Title: Regulatory protein RecX (recX), Staphylococcus aureus

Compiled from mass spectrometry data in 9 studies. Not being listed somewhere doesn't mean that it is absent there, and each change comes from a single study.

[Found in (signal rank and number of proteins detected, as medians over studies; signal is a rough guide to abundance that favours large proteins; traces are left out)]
* cultured cells	no. 960 of 1600 (8 studies, middle half 920 to 1000)

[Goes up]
* ciprofloxacin-resistant Staphylococcus aureus (strain NCTC 8325 background) | A549 cell infection environment vs TSB medium | 1.9x (n=3)
* Staphylococcus aureus NCTC 8325 cultures in exponential growth phase | 3.13 µM I16 vs DMSO, exponential phase | 1.6x (n=3)